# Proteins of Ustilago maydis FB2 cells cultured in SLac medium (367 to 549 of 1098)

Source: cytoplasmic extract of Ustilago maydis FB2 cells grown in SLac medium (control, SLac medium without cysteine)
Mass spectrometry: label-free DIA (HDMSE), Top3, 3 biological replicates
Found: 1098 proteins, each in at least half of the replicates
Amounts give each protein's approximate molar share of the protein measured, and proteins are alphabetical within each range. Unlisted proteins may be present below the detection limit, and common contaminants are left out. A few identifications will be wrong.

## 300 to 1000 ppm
symbol	accession	protein_name	organism
ALA1	A0A0D1CA07	Alanine--tRNA ligase	Mycosarcoma maydis
BNA5	A0A0D1DQV3	Kynureninase	Mycosarcoma maydis
CPR6	Q4P0V4	Peptidyl-prolyl cis-trans isomerase D	Mycosarcoma maydis
FPR4	Q4PIN7	FK506-binding protein 4	Mycosarcoma maydis
GRP1	A0A0D1C8Z4	Glycine-rich RNA-binding protein 1	Mycosarcoma maydis
HHF1	Q6ZXX3	Histone H4	Mycosarcoma maydis
LEU1	P49601	3-isopropylmalate dehydratase	Mycosarcoma maydis
SAR1	Q4P0I7	Small COPII coat GTPase SAR1	Mycosarcoma maydis
TIF32	Q4P358	Eukaryotic translation initiation factor 3 subunit A	Mycosarcoma maydis
TIF34	Q4P6E2	Eukaryotic translation initiation factor 3 subunit I	Mycosarcoma maydis
TIF6	A0A0D1CFC7	Eukaryotic translation initiation factor 6	Mycosarcoma maydis
UMAG_00053	Q4PIL0	Catabolic 3-dehydroquinase	Mycosarcoma maydis
UMAG_00085	A0A0D1E6W4	Serine aminopeptidase S33 domain-containing protein	Mycosarcoma maydis
UMAG_00126	A0A0D1EBG7	chitin deacetylase	Mycosarcoma maydis
UMAG_00138	A0A0D1CZK5	Elongation factor Tu	Mycosarcoma maydis
UMAG_00265	A0A0D1E8U7	Pyruvate dehydrogenase complex protein X_ dihydrolipoamide acetyltransferase component	Mycosarcoma maydis
UMAG_00311	A0A0D1D044	Putative asparagine synthase (Glutamine-hydrolyzing) 2	Mycosarcoma maydis
UMAG_00326	A0A0D1E943	PEBP-like protein	Mycosarcoma maydis
UMAG_00387	A0A0D1CG61	ADP-ribosylation factor	Mycosarcoma maydis
UMAG_00428	A0A0D1E9J3	Metallo-beta-lactamase domain-containing protein	Mycosarcoma maydis
UMAG_00432	A0A0D1ECK9	Proline iminopeptidase	Mycosarcoma maydis
UMAG_00486	A0A0D1ECW9	phosphoglucomutase (alpha-D-glucose-1_6-bisphosphate-dependent)	Mycosarcoma maydis
UMAG_00512	A0A0D1ECZ3	NADH dehydrogenase [ubiquinone] iron-sulfur protein 4_ mitochondrial	Mycosarcoma maydis
UMAG_00614	A0A0D1CGW8	TOM40-mitochondrial import receptor (MOM38)	Mycosarcoma maydis
UMAG_00634	A0A0D1E8R9	Putative NADH-ubiquinone oxidoreductase	Mycosarcoma maydis
UMAG_00743	A0A0D1EAS0	U3 small nucleolar RNA-associated protein 25	Mycosarcoma maydis
UMAG_00756	A0A0D1EAT3	Rab GDP dissociation inhibitor	Mycosarcoma maydis
UMAG_00802	A0A0D1EE01	Histone-binding protein RBBP4 N-terminal domain-containing protein	Mycosarcoma maydis
UMAG_00975	A0A0D1CDA2	ATP20-subunit G of mitochondrial F1F0-ATP Synthase	Mycosarcoma maydis
UMAG_01022	A0A0D1E9P9	RlpA-like protein double-psi beta-barrel domain-containing protein	Mycosarcoma maydis
UMAG_01023	A0A0D1E6B7	Putative bifunctional phosphoribosylaminoimidazolecarboxamide formyltransferase/IMP cyclohydrolase ADE17	Mycosarcoma maydis
UMAG_01072	A0A0D1CXT0	Putative GOR1 glyoxylate reductase	Mycosarcoma maydis
UMAG_01103	A0A0D1E9X5	ATP synthase subunit delta_ mitochondrial	Mycosarcoma maydis
UMAG_01187	A0A0D1CDY3	UspA domain-containing protein	Mycosarcoma maydis
UMAG_01213	A0A0D1CY78	Barwin domain-containing protein	Mycosarcoma maydis
UMAG_01221	A0A0D1E6V6	Tubulin alpha chain	Ustilago maydis
UMAG_01233	A0A0D1CYA8	Putative phosphoglycerate dehydrogenase	Mycosarcoma maydis
UMAG_01285	A0A0D1EAH2	Nudix hydrolase domain-containing protein	Mycosarcoma maydis
UMAG_01414	A0A0D1E6H6	Ras-GTPase-activating protein binding protein 2	Mycosarcoma maydis
UMAG_01463	A0A0D1CV30	Putative translation initiation factor eIF2 subunit alpha	Mycosarcoma maydis
UMAG_01510	A0A0D1E7F1	Spc7 kinetochore protein domain-containing protein	Mycosarcoma maydis
UMAG_01515	A0A0D1E7F7	GST C-terminal domain-containing protein	Mycosarcoma maydis
UMAG_01672	A0A0D1E476	Succinate--CoA ligase	Mycosarcoma maydis
UMAG_01712	A0A0D1E392	Dienelactone hydrolase domain-containing protein	Mycosarcoma maydis
UMAG_01714	A0A0D1E4E4	Putative monooxygenase	Mycosarcoma maydis
UMAG_01775	A0A0D1E893	Oxidoreductase	Mycosarcoma maydis
UMAG_01886	A0A0D1E4W3	Carboxypeptidase	Mycosarcoma maydis
UMAG_01943	A0A0D1CC71	Glycoside hydrolase family 31 N-terminal domain-containing protein	Mycosarcoma maydis
UMAG_01992	A0A0D1E8X3	Peptidase M20 dimerisation domain-containing protein	Mycosarcoma maydis
UMAG_02050	A0A0D1E555	Uncharacterized protein	Mycosarcoma maydis
UMAG_02105	A0A0D1E020	Putative 3-hydroxybutyryl-CoA dehydrogenase	Mycosarcoma maydis
UMAG_02181	A0A0D1C868	ADF-H domain-containing protein	Mycosarcoma maydis
UMAG_02347	A0A0D1E1L1	Sugar phosphate phosphatase	Mycosarcoma maydis
UMAG_02360	A0A0D1CTL0	Uncharacterized protein	Mycosarcoma maydis
UMAG_02381	A0A0D1CTP0	chitin deacetylase	Mycosarcoma maydis
UMAG_02477	A0A0D1E6H2	Cytochrome c oxidase subunit 6_ mitochondrial	Mycosarcoma maydis
UMAG_02495	A0A0D1CU29	PCI domain-containing protein	Mycosarcoma maydis
UMAG_02596	A0A0D1CRM1	Uncharacterized protein	Mycosarcoma maydis
UMAG_02672	A0A0D1C6X1	MICOS complex subunit MIC19	Mycosarcoma maydis
UMAG_02754	A0A0D1CSB4	GSP1-GTP-binding protein of the ras superfamily	Mycosarcoma maydis
UMAG_02773	A0A0D1E0Q5	Ribosomal 60S subunit protein L34	Mycosarcoma maydis
UMAG_02867	A0A0D1E2S2	Putative glutaredoxin	Mycosarcoma maydis
UMAG_02905	A0A0D1E2X8	26S proteasome regulatory subunit RPN1	Mycosarcoma maydis
UMAG_02955	A0A0D1DZG0	Hyaluronan/mRNA-binding protein domain-containing protein	Mycosarcoma maydis
UMAG_02960	A0A0D1DZG6	Putative ser/thr protein phosphatase 2A regulatory subunit A	Mycosarcoma maydis
UMAG_03016	A0A0D1C5Y2	C2 domain-containing protein	Mycosarcoma maydis
UMAG_03103	A0A0D1DYI1	Putative ribose-5-phosphate isomerase	Mycosarcoma maydis
UMAG_03162	A0A0D1E209	glycine--tRNA ligase	Mycosarcoma maydis
UMAG_03169	A0A0D1CPT5	Ornithine aminotransferase	Mycosarcoma maydis
UMAG_03177	A0A0D1C4Q6	Thioredoxin domain-containing protein	Mycosarcoma maydis
UMAG_03220	A0A0D1C4T1	Enoyl-CoA hydratase	Mycosarcoma maydis
UMAG_03246	A0A0D1E260	Glucose-methanol-choline oxidoreductase N-terminal domain-containing protein	Mycosarcoma maydis
UMAG_03264	A0A0D1C4W0	Putative xanthine dehydrogenase	Mycosarcoma maydis
UMAG_03351	A0A0D1E2E0	Translation initiation factor RLI1	Mycosarcoma maydis
UMAG_03451	A0A0D1DXL5	Nitronate monooxygenase domain-containing protein	Mycosarcoma maydis
UMAG_03548	A0A0D1DXY2	Enoyl reductase (ER) domain-containing protein	Mycosarcoma maydis
UMAG_03824	A0A0D1C3E8	pyridoxal 5'-phosphate synthase (glutamine hydrolyzing)	Mycosarcoma maydis
UMAG_03938	A0A0D1C229	CS domain-containing protein	Mycosarcoma maydis
UMAG_03975	A0A0D1DUF7	Carboxypeptidase	Mycosarcoma maydis
UMAG_04044	A0A0D1C2K9	Glucose-methanol-choline oxidoreductase N-terminal domain-containing protein	Mycosarcoma maydis
UMAG_04115	A0A0D1CLN0	homocitrate synthase	Mycosarcoma maydis
UMAG_04169	A0A0D1DYS1	Mitochondrial proton/calcium exchanger protein	Mycosarcoma maydis
UMAG_04237	A0A0D1DTV1	Cytochrome b-c1 complex subunit 7	Mycosarcoma maydis
UMAG_04239	A0A0D1DVJ8	Eukaryotic translation initiation factor 4C	Mycosarcoma maydis
UMAG_04268	A0A0D1DYY8	Saccharopine dehydrogenase	Mycosarcoma maydis
UMAG_04332	A0A0D1CK46	J domain-containing protein	Mycosarcoma maydis
UMAG_04399	A0A0D1DXR3	Putative succinate-fumarate transporter	Mycosarcoma maydis
UMAG_04401	A0A0D1C026	CCT-theta	Mycosarcoma maydis
UMAG_04470	A0A0D1CKM8	1_4-alpha-glucan-branching enzyme	Mycosarcoma maydis
UMAG_04497	A0A0D1C0F3	Arginosuccinase	Mycosarcoma maydis
UMAG_04530	A0A0D1C0J6	Putative guanine nucleotide transmembrane transporter	Mycosarcoma maydis
UMAG_04641	A0A0D1DV00	Carboxypeptidase	Mycosarcoma maydis
UMAG_04667	A0A0D1DV48	Dihydrodipicolinate synthase	Mycosarcoma maydis
UMAG_04739	A0A0D1DS16	GST N-terminal domain-containing protein	Mycosarcoma maydis
UMAG_04802	A0A0D1DQP9	Putative cytochrome-c oxidase chain IV	Mycosarcoma maydis
UMAG_04873	A0A0D1CIK8	Putative homoisocitrate dehydrogenase	Mycosarcoma maydis
UMAG_04887	A0A0D1BY73	Uncharacterized protein	Mycosarcoma maydis
UMAG_04922	A0A0D1DRY0	NADP-dependent oxidoreductase domain-containing protein	Mycosarcoma maydis
UMAG_04930	A0A0D1BZD5	Glucose-6-phosphate 1-dehydrogenase	Mycosarcoma maydis
UMAG_05030	A0A0D1CJW5	Prohibitin	Mycosarcoma maydis
UMAG_05058	A0A0D1BZP7	Uncharacterized protein	Mycosarcoma maydis
UMAG_05060	A0A0D1DSB4	60S ribosomal protein L12_ mitochondrial	Mycosarcoma maydis
UMAG_05160	A0A0D1C9U8	isoleucine--tRNA ligase	Mycosarcoma maydis
UMAG_05162	A0A0D1E1W2	phosphoribosylformylglycinamidine synthase	Mycosarcoma maydis
UMAG_05202	A0A0D1E6V1	Uncharacterized protein	Mycosarcoma maydis
UMAG_05230	A0A0D1E1Z8	Salicylate hydroxylase	Mycosarcoma maydis
UMAG_05325	A0A0D1DPE8	Uncharacterized protein	Mycosarcoma maydis
UMAG_05511	A0A0D1DQ29	Putative Rab family GTPase YPT7	Mycosarcoma maydis
UMAG_05627	A0A0D1CIN6	XPT1-xanthine phosphoribosyl transferase	Mycosarcoma maydis
UMAG_05665	A0A0D1DR45	Peptidase M24 domain-containing protein	Mycosarcoma maydis
UMAG_05686	A0A0D1DSP6	Mitochondrial outer membrane protein OM14 C-terminal domain-containing protein	Mycosarcoma maydis
UMAG_05818	A0A0D1BVQ6	Putative chimeric spermidine synthase/saccharopine reductase	Ustilago maydis
UMAG_05828	Q4P235	Tubulin beta chain	Mycosarcoma maydis
UMAG_05986	A0A0D1BUV8	Proteasome subunit alpha type	Mycosarcoma maydis
UMAG_05989	A0A0D1DTH5	AB hydrolase-1 domain-containing protein	Mycosarcoma maydis
UMAG_06117	A0A0D1BVG4	Obg-like ATPase 1	Mycosarcoma maydis
UMAG_06158	A0A0D1BUJ2	Putative glutaminase A	Mycosarcoma maydis
UMAG_06162	A0A0D1BUJ8	88 kDa immunoreactive mannoprotein MP88	Mycosarcoma maydis
UMAG_06182	A0A0D1BUL1	Mitochondrial p32 family protein	Ustilago maydis
UMAG_06400	A0A0D1DMF7	Acyl-CoA dehydrogenase	Mycosarcoma maydis
UMAG_06404	A0A0D1DMG0	Putative thioredoxin peroxidase	Mycosarcoma maydis
UMAG_06406	A0A0D1DNS4	Peripheral-type benzodiazepine receptor	Mycosarcoma maydis
UMAG_06426	A0A0D1DNU1	1-acyl-sn-glycerol-3-phosphate acyltransferase	Mycosarcoma maydis
UMAG_06430	A0A0D1DT43	Putative chaperone ATPase	Mycosarcoma maydis
UMAG_10031	A0A0D1E706	Embryonic protein DC-8	Mycosarcoma maydis
UMAG_10156	A0A0D1E191	Protein disulfide-isomerase	Mycosarcoma maydis
UMAG_10183	A0A0D1CUH9	2_4-dienoyl-CoA reductase [(3E)-enoyl-CoA-producing]	Mycosarcoma maydis
UMAG_10205	P0CT30	Small glutamine-rich tetratricopeptide repeat-containing protein 2	Mycosarcoma maydis
UMAG_10252	A0A0D1CW98	3-oxoacyl-(Acyl carrier protein) reductase	Mycosarcoma maydis
UMAG_10260	A0A0D1CWC2	peptide-methionine (S)-S-oxide reductase	Mycosarcoma maydis
UMAG_10273	A0A0D1E8N2	Uncharacterized protein	Mycosarcoma maydis
UMAG_10276	A0A0D1CRJ0	Inosine-5'-monophosphate dehydrogenase	Mycosarcoma maydis
UMAG_10402	A0A0D1CPU6	Dihydrolipoamide acetyltransferase component of pyruvate dehydrogenase complex	Mycosarcoma maydis
UMAG_10502	A0A0D1C379	Putative aminopeptidase P_ cytoplasmic	Mycosarcoma maydis
UMAG_10558	A0A0D1DPE3	Tubulin beta chain	Mycosarcoma maydis
UMAG_10659	A0A0D1DX47	alanine transaminase	Mycosarcoma maydis
UMAG_10676	A0A0D1CI78	FAS1 domain-containing protein	Mycosarcoma maydis
UMAG_10695	A0A0D1DQS4	Putative NADH dehydrogenase (Ubiquinone) 78K chain	Mycosarcoma maydis
UMAG_10696	A0A0D1DW58	Activator of Hsp90 ATPase AHSA1-like N-terminal domain-containing protein	Mycosarcoma maydis
UMAG_10757	A0A0D1DQ11	DUF866-domain-containing protein	Mycosarcoma maydis
UMAG_10788	A0A0D1D1X1	Aminopeptidase	Mycosarcoma maydis
UMAG_10804	A0A0D1CAI6	dihydrolipoyllysine-residue succinyltransferase	Mycosarcoma maydis
UMAG_10832	A0A0D1C4Y2	Profilin	Mycosarcoma maydis
UMAG_10973	A0A0D1DMY2	S-(hydroxymethyl)glutathione dehydrogenase	Mycosarcoma maydis
UMAG_10989	A0A0D1DUW1	NADH-ubiquinone oxidoreductase 21 kDa subunit	Mycosarcoma maydis
UMAG_11007	A0A0D1BUD1	GTP-binding protein Rab5c	Mycosarcoma maydis
UMAG_11042	A0A0D1DP03	K Homology domain-containing protein	Mycosarcoma maydis
UMAG_11092	A0A0D1CP49	Prohibitin	Mycosarcoma maydis
UMAG_11097	A0A0D1C414	QCR10-ubiquinol--cytochrome-c reductase 8.5 kDa subunit	Mycosarcoma maydis
UMAG_11162	A0A0D1DT99	Putative NADH dehydrogenase (Ubiquinone) 49K chain	Mycosarcoma maydis
UMAG_11170	A0A0D1EDN1	NADH dehydrogenase [ubiquinone] flavoprotein 1_ mitochondrial	Mycosarcoma maydis
UMAG_11259	A0A0D1CX14	60S ribosomal protein L44	Mycosarcoma maydis
UMAG_11275	A0A0D1E9U3	FAD-binding PCMH-type domain-containing protein	Mycosarcoma maydis
UMAG_11277	A0A0D1E5A3	SCP2 domain-containing protein	Mycosarcoma maydis
UMAG_11328	A0A0D1E7P6	EthD domain-containing protein	Mycosarcoma maydis
UMAG_11346	A0A0D1E983	Fungal lipase-like domain-containing protein	Mycosarcoma maydis
UMAG_11368	A0A0D1CW43	Putative cytochrome b5	Mycosarcoma maydis
UMAG_11403	A0A0D1E5T8	Meiotic sister chromatid recombination protein 1	Mycosarcoma maydis
UMAG_11472	A0A0D1E5F9	SAP domain-containing protein	Mycosarcoma maydis
UMAG_11497	A0A0D1DZ80	Putative UDP-N-acetylglucosamine pyrophosphorylase	Mycosarcoma maydis
UMAG_11499	A0A0D1CQP4	Ribosomal 40S subunit protein S29	Mycosarcoma maydis
UMAG_11576	A0A0D1DPW1	Putative F1F0-ATP synthase subunit i/j	Mycosarcoma maydis
UMAG_11600	A0A0D1CG32	UDP-glucose 4-epimerase	Mycosarcoma maydis
UMAG_11644	A0A0D1CDS2	Glutathione reductase	Mycosarcoma maydis
UMAG_11645	A0A0D1E5G4	Cytochrome c oxidase subunit	Mycosarcoma maydis
UMAG_11662	A0A0D1CV33	GST C-terminal domain-containing protein	Mycosarcoma maydis
UMAG_11684	A0A0D1CVG5	Small ribosomal subunit protein bS18m	Mycosarcoma maydis
UMAG_11708	A0A0D1CTH8	D-aminoacyl-tRNA deacylase	Mycosarcoma maydis
UMAG_11734	A0A0D1C3D3	rRNA 2'-O-methyltransferase fibrillarin	Mycosarcoma maydis
UMAG_11760	A0A0D1DT04	Putative proteasome regulatory particle base subunit RPT5	Mycosarcoma maydis
UMAG_11859	A0A0D1E5D5	Imidazoleglycerol-phosphate dehydratase	Mycosarcoma maydis
UMAG_11875	A0A0D1E775	(2E_6E)-farnesyl diphosphate synthase	Mycosarcoma maydis
UMAG_11919	A0A0D1E0Q2	Malic enzyme	Mycosarcoma maydis
UMAG_11932	A0A0D1DYW9	methylcrotonoyl-CoA carboxylase	Mycosarcoma maydis
UMAG_11952	A0A0D1DY90	Putative heat shock protein 80	Mycosarcoma maydis
UMAG_12039	A0A0D1E2Y9	NADH-ubiquinone oxidoreductase 21.3 kDa subunit	Mycosarcoma maydis
UMAG_12105	A0A0D1E8G3	Putative proteasome core particle subunit beta 3	Mycosarcoma maydis
UMAG_12178	A0A0D1CCK6	Amidohydrolase-related domain-containing protein	Mycosarcoma maydis
UMAG_12213	A0A0D1DYB3	Mog1p/PsbP-like protein	Mycosarcoma maydis
UMAG_15028	A0A0D1DTC4	Putative carbamoyl-phosphate synthase (Glutamine-hydrolyzing)	Mycosarcoma maydis

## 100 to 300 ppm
symbol	accession	name
UMAG_04060	A0A0D1DUU2	Putative dicarboxylic acid transmembrane transporter
UMAG_06273	A0A0D1CA24	NADPH--cytochrome P450 reductase
UMAG_10754	A0A0D1DQ06	Atp synthase epsilon chain_ mitochondrial